**Metabolites in large intestine contents of mice monocolonized with Eggerthella lenta DSM 15644**

Male germ-free C57BL/6J mice carried only Eggerthella lenta strain DSM 15644 for two weeks before their colonic contents were sampled. This gut Actinobacterium cannot use sugars and relies on acetate and arginine catabolism for growth. Metabolites were measured by hydrophilic interaction LC-MS in positive ion mode.

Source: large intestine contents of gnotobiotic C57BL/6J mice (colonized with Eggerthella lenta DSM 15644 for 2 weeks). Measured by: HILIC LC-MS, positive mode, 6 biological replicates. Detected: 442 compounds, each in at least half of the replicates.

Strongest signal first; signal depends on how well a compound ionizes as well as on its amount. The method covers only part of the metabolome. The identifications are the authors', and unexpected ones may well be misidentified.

Choline; Creatinine; Creatine; LPC 16:0; Lysine; Glutamic acid; Urea; Leucine; Betaine; Arginine; Glutamine; Threonine; N6,N6,N6-Trimethyllysine; Histidine; Proline; LPC 18:2; Phenylalanine; Isoleucine; Citrulline; Pro-Hyp; Cytosine; N-Carboxyethyl-gamma-aminobutyric acid; Carnitine; LPC 18:1; Asparagine; LPC 18:0; Pro-Ala; Ornithine; Asp-Lys.
Asp-Gly; Prolylglycine; Hypoxanthine; N-Acetylhistidine; 4-Guanidinobutyric acid; Thiamine; Glycerophosphocholine; Deoxycarnitine; Methionine; N2-Acetyllysine; Asp-Ile; Valine; Serine; Dimethylarginine; Urocanic acid; Genistein; Nicotinamide; Asp-Arg; Val-Lys; Asp-Glu; Cyclo(His-Pro); 5-Methylcytosine; Pelargonidin; Alanine; Guanine; Tryptophan; Hydroxyproline; N6,N6-Dimethyllysine; CAR 2:0.
1-Methylnicotinamide; Asp-Ser; Lactose; Glycitein; N6-Acetyllysine; 1-Methylguanosine; gamma-Glu-epsilon-Lys; 7-Methylguanine; Val-Ile; N2,N2-Dimethylguanosine; Pro-Pro; 9(10)-EpOME; Pro-Thr; Methionine sulfoxide; Tyrosine; 1-Methyladenosine; Ile-Ile; Guanosine; Inosine; Histidyl-Alanine; LPE 18:0; 3-Hydroxyoleylcarnitine; LPC 16:1; Pro-Gln; Pro-Ser; Ile-Lys; Histamine; Gly-Val; LPC O-16:1.
LPE 18:1; Leu-Pro; Asp-Asp; Asp-His; Cystine; 2'-Deoxycytidine; Ile-Arg; Valyl-Valine; Val-Glu; LPE 16:0; Pyroglutamyl-Met; N6-Methyllysine; Leu-Arg; Thymine; His-Gly; Deoxyguanosine; Pro-Val; Trigonelline; Linoleoyl ethanolamide; Ectoine; Valyl-Threonine; Nipecotic acid; Ile-Ile-Arg; Maltotriose; Methylguanidine; Pro-Glu; 5-Methyl-2'-deoxycytidine; Glucosamine; His-Leu.
Taurocholic acid; Nicotinamide riboside; His-Met; LPC O-16:0; His-Val; Alanyl-lysine; LPC 22:6; Ile-Pro; Ethanolamine; Gly-Pro-Ala; N-Acetylornithine; LPC 17:0; 6''-O-Acetyldaidzin; Deoxyinosine; Phe-Pro; Gly-Lys; LPC 14:0; Pyroglutamyl-valine; Cytidine; Gln-Gln; Ala-Leu; Val-Arg; gamma-Glutamylleucine; N-Methylglutamic acid; Aspartylglycyllysine; Gly-Arg; Melezitose; Thr-Ala; Lys-Val.
Leu-Lys; Lys-Pro; His-Thr; Gln-Ala; His-Gln; Glycyl-proline; pyroGlu-Pro; His-Pro; LPC O-18:1; Phe-Ala; CAR 5:0; His-Ile; Arginyl-alanine; Ferulic acid methyl ester; N-Acetylglutamine; Val-His; Isocytosine; Ile-Ser; 4,6-Diamino-5-formamidopyrimidine; S-Succinylcysteine; Lys-Thr; Pro-His; N-Monomethylarginine; Alanyl-isoleucine; Homocitrulline; Arginyl-proline; Thr-Val; Cyclo(Asn-Pro); Pipecolic acid.
CAR 18:2; Pantothenic acid; Leu-Gln; Aminoadipic acid; N-Methylthreonine; Leu-Glu; N-Methylhistidine; Xanthine; Thr-Arg; Aspartic acid; Ala-Thr; Stachydrine; LPC 20:1; Val-Ser; Ser-Ala; Gln-Ile-Lys; 2'-O-Methylcytidine; Ser-Val; Gly-Glu-Arg; Pro-Lys; Phe-Val; Ile-Gln; CAR 4:0; Arg-Leu; Ala-Asp-Lys; Arg-Glu; Ser-Lys; Taurine; N,N'-Diacetylchitobiose.
S-Sulfocysteine; Thr-Thr; CAR 16:0; Gln-Val; Sucrose; Palmitoyl ethanolamide; CAR 3:0; Lys-Leu; Phe-Gln; Asn-Ile-Lys; Phe-Arg; LPC 20:2; Tyr-Ile; PC 16:0_18:2; 5-(Galactosylhydroxy)-lysine; Malonylcarnitine; TRH free acid; Ala-Gln; Leu-His; Gln-Thr; His-Ser; Glutaminyl-Glutamic acid; Met-Gln; Phe-Ile; Tyr-Arg; gamma-Glutamylglutamine; Pro-Arg; Phe-Leu; CAR 18:1.
Trp-Ile; Glu-Gln; Phe-Lys; Ile-His; Phe-Gly; Gly-Gly-Lys; Thr-Val-Lys; Arg-Val; Thr-Asp-Lys; His-Asn; Asp-Asp-Lys; Gln-Val-Lys; Thr-Gln; Asparaginyl-arginine; Saccharopine; 5-Methylcytidine; Glu-Leu; Glutamyl-Alanine; Gly-Ala-Arg; Daidzin; Lys-Ile; Phe-Thr; Agmatine; Carnosine; Imidazoleacetic acid; Wogonoside; Ergothioneine; Asp-Pro; Galactosamine.
Leu-Phe; Gly-His; Ala-Pro; Gly-Pro-Lys; Demethoxycentaureidin 7-O-rutinoside; Phytosphingosine; gamma-Glutamylglutamic acid; Gly-Ile-Lys; Isovitexin; Thr-Gly-Lys; 1-Methylhistamine; Alanyl-Glutamic acid; His-Glu; gamma-Glutamylmethionine; Ser-Gly-Arg; Gln-Lys; Ala-Ala-Arg; Indole-6-carboxaldehyde; MG 18:3; Arg-Phe; CAR 14:0; Gly-Glu; Ala-Leu-Lys; Ser-Gly; Gln-Leu-Lys; Tyr-Lys; Thr-Pro-Lys; His-Tyr; Gly-Asp-Arg.
PC 18:2_18:2; CAR 4:0;OH; Gln-Ser; Ser-Ser; Phe-Ser; Glu-Thr; Asp-Asp-Arg; Lanthionine; Ser-Leu-Lys; Asp-Leu-Lys: found in 5 of 6; Methionyl-Valine; Ala-Gly-Lys; 5-Hydroxylysine; Met-Ile; Pyridoxamine; Met-Lys; Ser-Gln; Xylobiose; Asn-Glu-Lys; Gly-Thr; Gly-Ile-Arg; Ala-Val-Lys; Diosmin; Ile-Ile-Lys; Leu-Ile-Lys; Gly-Leu-Lys; Ala-Glu-Lys; Cer 18:1;O2/18:0; Glycyl-Phenylalanine.
Thr-His; Tyrosyl-Valine; Galactotetraose; Putrescine; Ala-Phe; Asp-Gly-Arg; Thymidine; Phenylacetylglutamine; Sissotrin; Spinosine; GABA; Thr-Leu-Lys; Ser-Ile-Lys; LPC 24:1; Val-Ile-Lys; Ala-Ala-Lys; Adenine; LPC 20:0; N2-Methylguanosine; Xanthosine; Ala-Ile-Arg; 3-Methylcytidine; Ser-Pro-Lys; Valyl-Methionine; Thr-Ile-Lys; Ala-Glu-Arg; Ser-Pro-Arg; Val-Leu-Lys; LPC 19:0.
Ala-Pro-Arg; Mannotriose; N-Acetylmannosamine; Lys-Phe; TMAO; 5'-Methylthioadenosine; Leu-Trp; Ala-Ile-Lys; Ser-Val-Lys; Ser-His; Thr-Glu-Lys; Val-Gly-Lys; Vitexin; Leucyl-Tyrosine; His-Lys; Val-Val-Lys: found in 5 of 6; Pro-Ala-Lys; Ile-Gly-Lys; S-Adenosylmethionine; Lys-Lys; Tyr-Glu; 6-Biopterin; Leu-Pro-Lys; Lys-Asp-Lys; Leu-Leu-Lys; Pyridoxal; Leu-Met; Gln-Arg; CAR 16:0;OH.
Coproporphyrin III; Guanidinosuccinic acid; Diethanolamine; Asn-Pro-Lys; CAR 6:0; Arg-Lys; Leu-Ala-Lys; PC 16:0_20:5; 7,8-Dihydrobiopterin; Valyl-tryptophan; Thr-Glu; Gln-Glu-Lys; Spermine; N-Acetyltryptophan; N-Acetylcarnosine; 4-Hydroxyquinoline; Uracil; Asparaginyl-Valine; PC 18:1_18:1; His-Asp; Asn-Gly-Lys; Tyr-Ser; Gly-Gln-Arg; His-Arg; 1-Acetylimidazole; Biliverdin; PC 18:1_14:0; Triethanolamine; Tyr-Leu-Lys.
Gly-Ser: found in 5 of 6; Asn-Ser; Anserine; CAR 12:0; Thr-Gly-Arg; Val-Ala-Lys; Thr-Ser-Lys; LPC 22:1; 4-Pyridoxic acid; Ser-Arg; Phosphocholine; Ile-Pro-Ile; PC 16:0_22:6; Glu-Leu-Lys; N-Acetylcytidine; Kynurenic acid; Trp-Lys; Leu-Ala-Arg; Kaempferol 3-O-rutinoside; Leu-Leu-Arg; His-His; Leu-Glu-Lys; Met-Gln-Lys; Val-Leu-Arg; Phenylacetaldehyde; Met-Arg; Met-Trp; Riboflavin; Ile-Val-Arg.
Ile-Glu-Lys; Leu-Ile-Arg; N-Acetylglucosamine; Pyridoxine; Lys-Pro-Lys: found in 5 of 6; CAR 5:0;OH: found in 5 of 6; Arg-Pro-Arg: found in 5 of 6.

Citrulline and ornithine appear among the abundant amino acids. Both are products of bacterial arginine breakdown through the arginine deiminase pathway. Choline, creatinine and lysophosphatidylcholines also give strong signals.